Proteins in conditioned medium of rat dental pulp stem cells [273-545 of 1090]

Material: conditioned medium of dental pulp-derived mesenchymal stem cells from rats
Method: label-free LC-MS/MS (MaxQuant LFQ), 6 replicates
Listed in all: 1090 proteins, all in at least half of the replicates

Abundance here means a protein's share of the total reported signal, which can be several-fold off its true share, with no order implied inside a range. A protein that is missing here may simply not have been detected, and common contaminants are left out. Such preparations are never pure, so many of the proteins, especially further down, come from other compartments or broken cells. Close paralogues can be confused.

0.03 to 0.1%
AP-2 complex subunit beta (Ap2b1)
Calsequestrin-2 (Casq2)
C-type lectin domain family 11 member A (Clec11a)
Cytochrome c, somatic (Cycs)
Glyoxalase domain-containing protein 4 (Glod4)
Beta-hexosaminidase subunit beta (Hexb)
histidine--tRNA ligase, cytoplasmic (NP_001020585.1)
Osteopontin (Spp1)

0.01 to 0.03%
Acetyl-CoA acetyltransferase, cytosolic (Acat2)
Adenosine deaminase (Ada)
Adenylate kinase 2, mitochondrial (Ak2)
A-kinase anchor protein 12 (Akap12)
AP-2 complex subunit mu (Ap2m1)
Acylamino-acid-releasing enzyme (Apeh)
Coatomer subunit delta (Arcn1)
Actin-related protein 2/3 complex subunit 1B (Arpc1b)
Acid ceramidase (Asah1)
Bifunctional purine biosynthesis protein ATIC (Atic)
Copper transport protein ATOX1 (Atox1)
Branched-chain-amino-acid aminotransferase, cytosolic (Bcat1)
Complement C1q tumor necrosis factor-related protein 5 (C1qtnf5)
Complement C1s subcomponent (C1s)
Cullin-associated NEDD8-dissociated protein 1 (Cand1)
Calpain-2 catalytic subunit (Capn2)
Caprin-1 (Caprin1)
F-actin-capping protein subunit alpha-1 (Capza1)
CCN family member 1 (Ccn1)
T-complex protein 1 subunit beta (Cct2)
T-complex protein 1 subunit gamma (Cct3)
T-complex protein 1 subunit epsilon (Cct5)
Hsp90 co-chaperone Cdc37 (Cdc37)
Chloride intracellular channel protein 1 (Clic1)
Chloride intracellular channel protein 4 (Clic4)
Clathrin light chain B (Cltb)
Clusterin (Clu)
UMP-CMP kinase (Cmpk1)
Calponin-3 (Cnn3)
Coatomer subunit beta' (Copb2)
Coatomer subunit gamma-1 (Copg1)
Carboxypeptidase E (Cpe)
Adapter molecule crk (Crk)
Chondroitin sulfate proteoglycan 4 (Cspg4)
Cystatin-B (Cstb)
Pro-cathepsin H (Ctsh)
Acyl-CoA-binding protein (Dbi)
Drebrin (Dbn1)
Dynactin subunit 1 (Dctn1)
Dynactin subunit 2 (Dctn2)
Spliceosome RNA helicase Ddx39b (Ddx39b/Ddx39a)
Dipeptidyl peptidase 3 (Dpp3)
Dihydropyrimidinase-related protein 2 (Dpysl2)
Dihydropyrimidinase-related protein 3 (Dpysl3)
Destrin (Dstn)
Extracellular matrix protein 1 (Ecm1)
Elongation factor 1-delta (Eef1d)
Eukaryotic translation initiation factor 2 subunit 3, X-linked (Eif2s3/Eif2s3y)
Eukaryotic translation initiation factor 3 subunit A (Eif3a)
Eukaryotic translation initiation factor 3 subunit B (Eif3b)
Echinoderm microtubule-associated protein-like 2 (Eml2)
Gamma-enolase (Eno2)
Endoplasmic reticulum aminopeptidase 1 (Erap1)
ERO1-like protein alpha (Ero1a)
Endoplasmic reticulum resident protein 29 (Erp29)
Ezrin (Ezr)
Farnesyl pyrophosphate synthase (Fdps)
Peptidyl-prolyl cis-trans isomerase FKBP9 (Fkbp9)
Fibromodulin (Fmod)
Fibronectin type III domain-containing protein 1 (Fndc1)
Glycine--tRNA ligase (Gars1)
Glutamate--cysteine ligase catalytic subunit (Gclc)
Gelsolin (Gsn)
Glutathione synthetase (Gss)
Histone H1.4 (H1-4)
Hyaluronan and proteoglycan link protein 1 (Hapln1)
Hepatoma-derived growth factor (Hdgf)
Beta-hexosaminidase subunit alpha (Hexa)
High mobility group protein HMG-I/HMG-Y (Hmga1)
Heterogeneous nuclear ribonucleoprotein K (Hnrnpk)
Hypoxanthine-guanine phosphoribosyltransferase (Hprt1)
Hypoxia up-regulated protein 1 (Hyou1)
Isocitrate dehydrogenase [NADP] cytoplasmic (Idh1)
Insulin-like growth factor-binding protein 6 (Igfbp6)
Interleukin enhancer-binding factor 2 (Ilf2)
L-lactate dehydrogenase B chain (Ldhb)
LIM domain and actin-binding protein 1 (Lima1)
Lamin-B1 (Lmnb1)
Leukotriene A-4 hydrolase (Lta4h)
Latent-transforming growth factor beta-binding protein 1 (Ltbp1)
Latexin (Lxn)
Microtubule-associated protein RP/EB family member 1 (Mapre1)
Mannan-binding lectin serine protease 1 (Masp1)
Myotrophin (Mtpn)
Matrix remodeling-associated protein 8 (Mxra8)
Myosin-10 (Myh10)
Myosin regulatory light chain 12B (Myl12b)
Myosin light chain 3 (Myl3)
Alpha-N-acetylgalactosaminidase (Naga)
Nucleosome assembly protein 1-like 1 (Nap1l1)
Nucleosome assembly protein 1-like 4 (Nap1l4)
Ubiquitin-like protein NEDD8 (Nedd8)
Nidogen-2 (Nid2)
Deaminated glutathione amidase (Nit1)
radixin (NP_001005889.2)
serpin B9 (NP_001007733.1)
UTP--glucose-1-phosphate uridylyltransferase (NP_001019914.1)
tropomyosin alpha-1 chain isoform Tpm1.3sm (NP_001029243.1)
protein canopy homolog 2 precursor (NP_001071053.1)
vacuolar protein sorting-associated protein 35 (NP_001099188.2)
T-complex protein 1 subunit theta (NP_001099367.2)
actin-related protein 2/3 complex subunit 3 (NP_001099403.1)
ubiquitin-conjugating enzyme E2 K (NP_001099476.1)
6-phosphogluconolactonase (NP_001099536.1)
ribonuclease T2 precursor (NP_001099680.1)
semaphorin-3C precursor (NP_001100048.1)
actin-related protein 2/3 complex subunit 4 (NP_001100085.2)
rap1 GTPase-GDP dissociation stimulator 1 (NP_001101198.1)
ran-specific GTPase-activating protein (NP_001101794.1)
plexin domain-containing protein 2 precursor (NP_001101892.1)
serine/threonine-protein phosphatase 2A activator (NP_001102047.1)
cytoskeleton-associated protein 4 (NP_001102210.1)
protein canopy homolog 4 (NP_001102322.1)
coronin-1C (NP_001102797.1)
ras suppressor protein 1 (NP_001102874.1)
exostosin-1 (NP_001124012.1)
complement C1q tumor necrosis factor-related protein 3 precursor (NP_001127908.1)
glucosamine-6-phosphate isomerase 1 (NP_001128467.1)
alpha-actinin-2 (NP_001163796.1)
laminin subunit alpha-5 precursor (NP_001178538.1)
FRAS1-related extracellular matrix protein 1 precursor (NP_001178686.1)
nascent polypeptide-associated complex subunit alpha isoform 2 (NP_001185509.1)
phosphoglucomutase-1 (NP_058729.2)
mast cell protease 1 precursor (NP_058841.1)
translin (NP_068530.1)
vitamin K-dependent protein S precursor (NP_112348.2)
proteasome subunit beta type-4 (NP_113817.1)
40S ribosomal protein S12 (NP_113897.2)
fibrillin-2 precursor (NP_114014.1)
dystroglycan precursor (NP_446149.1)
zyxin (NP_446213.1)
serine/threonine-protein phosphatase 2A 65 kDa regulatory subunit A alpha isoform (NP_476481.1)
puromycin-sensitive aminopeptidase precursor (NP_536320.1)
cathepsin D precursor (NP_599161.2)
DNA damage-binding protein 1 (NP_741992.2)
eukaryotic initiation factor 4A-I (NP_955404.1)
eukaryotic translation initiation factor 2 subunit 2 (NP_955412.1)
Neuropilin-2 (Nrp2)
Nuclear migration protein nudC (Nudc)
Nuclear transport factor 2 (Nutf2)
Ubiquitin thioesterase OTUB1 (Otub1)
Polyadenylate-binding protein 1 (Pabpc1)
Platelet-activating factor acetylhydrolase IB subunit alpha (Pafah1b1)
Proprotein convertase subtilisin/kexin type 5 (Pcsk5)
Programmed cell death 6-interacting protein (Pdcd6ip)
PDZ and LIM domain protein 1 (Pdlim1)
PDZ and LIM domain protein 5 (Pdlim5)
Xaa-Pro dipeptidase (Pepd)
Phosphatidylinositol transfer protein alpha isoform (Pitpna)
Putative phospholipase B-like 2 (Plbd2)
Multifunctional procollagen lysine hydroxylase and glycosyltransferase LH3 (Plod3)
Protein phosphatase 1 regulatory subunit 14B (Ppp1r14b)
Peroxiredoxin-5, mitochondrial (Prdx5)
Protein arginine N-methyltransferase 1 (Prmt1)
Inactive serine protease 35 (Prss35)
Proteasome subunit beta type-7 (Psmb7)
Proteasome subunit beta type-8 (Psmb8)
Phosphoserine phosphatase (Psph)
Polypyrimidine tract-binding protein 1 (Ptbp1)
Prostaglandin F2 receptor negative regulator (Ptgfrn)
Prostaglandin reductase 1 (Ptgr1)
Prothymosin alpha (Ptma)
Ras-related protein Rab-11B (Rab11b/Rab11a)
UV excision repair protein RAD23 homolog B (Rad23b)
GTP-binding nuclear protein Ran (Ran/Rasl2-9)
Arginine--tRNA ligase, cytoplasmic (Rars1)
Histone-binding protein RBBP7 (Rbbp7)
RNA-binding protein 3 (Rbm3)
Reticulocalbin-2 (Rcn2)
Small ribosomal subunit protein uS3 (Rps3)
Protein S100-A10 (S100a10)
Protein S100-A6 (S100a6)
Serine--tRNA ligase, cytoplasmic (Sars1)
Retinoid-inducible serine carboxypeptidase (Scpep1)
Septin-2 (Septin2)
Septin-7 (Septin7)
SH3 domain-binding glutamic acid-rich-like protein 3 (Sh3bgrl3)
S-phase kinase-associated protein 1 (Skp1)
Staphylococcal nuclease domain-containing protein 1 (Snd1)
Spondin-2 (Spon2)
Sushi repeat-containing protein SRPX (Srpx)
Hsc70-interacting protein (St13)
Transaldolase (Taldo1)
T-complex protein 1 subunit alpha (Tcp1)
Thimet oligopeptidase (Thop1)
Tropomyosin alpha-1 chain (Tpm1)
Twinfilin-1 (Twf1)
Thioredoxin domain-containing protein 12 (Txndc12)
Thioredoxin-like protein 1 (Txnl1)
Ubiquitin-conjugating enzyme E2 D3 (Ube2d3/Ube2d2)
Ubiquitin-fold modifier 1 (Ufm1)
General vesicular transport factor p115 (Uso1)
Versican core protein (Vcan)
Xanthine dehydrogenase/oxidase (Xdh)
6-phosphogluconate dehydrogenase, decarboxylating (XP_003754166.1)
sushi, von Willebrand factor type A, EGF and pentraxin domain-containing protein 1 isoform X1 (XP_006225372.1)
collagen alpha-1(V) chain isoform X1 (XP_006233935.1)
peptidyl-prolyl cis-trans isomerase FKBP7 isoform X1 (XP_006234462.1)
exostosin-2 isoform X1 (XP_006234638.2)
chromobox protein homolog 3 isoform X1 (XP_006236547.1)
ubiquitin carboxyl-terminal hydrolase 5 isoform X1 (XP_006237400.1)
calponin-2 isoform X2 (XP_006241100.1)
N-acetylglucosamine-6-sulfatase isoform X1 (XP_006241458.1)
neural cell adhesion molecule 1 isoform X6 (XP_006243056.1)
prolyl 4-hydroxylase subunit alpha-2 isoform X2 (XP_006246364.1)
lysosomal alpha-glucosidase isoform X1 (XP_006247967.1)
protein TFG isoform X2 (XP_006248299.1)
bifunctional glutamate/proline--tRNA ligase isoform X2 (XP_006250488.1)
fermitin family homolog 2 isoform X6 (XP_006251823.1)
ubiquitin carboxyl-terminal hydrolase 14 isoform X2 (XP_006254460.1)
splicing factor 3B subunit 3 isoform X1 (XP_006255682.1)
AP-2 complex subunit alpha-2 isoform X1 (XP_008758232.1)
myoferlin isoform X3 (XP_008758591.1)
semaphorin-3E isoform X1 (XP_008760920.1)
heterogeneous nuclear ribonucleoprotein A/B isoform X2 (XP_008765954.1)
LOW QUALITY PROTEIN: collagen alpha-2(IV) chain isoform X2 (XP_008769639.1)
serpin B6 isoform X1 (XP_008769818.1)
poly(rC)-binding protein 1 isoform X1 (XP_008774006.1)

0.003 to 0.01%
Alanine--tRNA ligase, cytoplasmic (Aars1)
Cytoplasmic aconitate hydratase (Aco1)
Alpha-centractin (Actr1a)
DNA repair nuclease/redox regulator APEX1 (Apex1)
V-type proton ATPase subunit S1 (Atp6ap1)
Attractin (Atrn)
Biotinidase (Btd)
Calpain small subunit 1 (Capns1)
Calpastatin (Cast)
COP9 signalosome complex subunit 4 (Cops4)
N(G),N(G)-dimethylarginine dimethylaminohydrolase 1 (Ddah1)
Desmin (Des)
Dihydrolipoyl dehydrogenase, mitochondrial (Dld)
Eukaryotic translation initiation factor 3 subunit C (Eif3c)
Fatty acid-binding protein, heart (Fabp3)
Ferritin heavy chain (Fth1)
Lactoylglutathione lyase (Glo1)
Heterogeneous nuclear ribonucleoprotein A3 (Hnrnpa3)
Gamma-interferon-inducible lysosomal thiol reductase (Ifi30)
Insulin-like growth factor-binding protein 2 (Igfbp2)
Inhibin beta A chain (Inhba)
Cytosol aminopeptidase (Lap3)
LIM and SH3 domain protein 1 (Lasp1)
Meteorin-like protein (Metrnl)
Protein Niban 1 (Niban1)
catenin alpha-1 (NP_001007146.1)
thioredoxin domain-containing protein 17 (NP_001099275.1)
matrix metalloproteinase-19 precursor (NP_001100629.1)
phospholipid transfer protein precursor (NP_001162015.1)
proteasome activator complex subunit 1 (NP_058960.2)
protocadherin Fat 1 precursor (NP_114007.1)
aminoacyl tRNA synthase complex-interacting multifunctional protein 1 (NP_446209.1)
growth arrest-specific protein 6 precursor (NP_476441.2)
ras GTPase-activating protein-binding protein 1 (NP_598249.1)
PDZ and LIM domain protein 7 (Pdlim7)
Ras-related C3 botulinum toxin substrate 1 (Rac1)
Large ribosomal subunit protein uL18 (Rpl5)
Protein SEC13 homolog (Sec13)
Stathmin (Stmn1)
Tubulin-specific chaperone A (Tbca)
Tenomodulin (Tnmd)
Ubiquitin-conjugating enzyme E2 variant 2 (Ube2v2)
LOW QUALITY PROTEIN: transcriptional activator protein Pur-alpha (XP_006222602.1)
olfactomedin-like protein 3 isoform X1 (XP_006233139.1)
enhancer of rudimentary homolog isoform X1 (XP_006240352.1)
phosphoacetylglucosamine mutase isoform X2 (XP_006243544.1)
UPF0556 protein C19orf10 homolog isoform X1 (XP_008756141.1)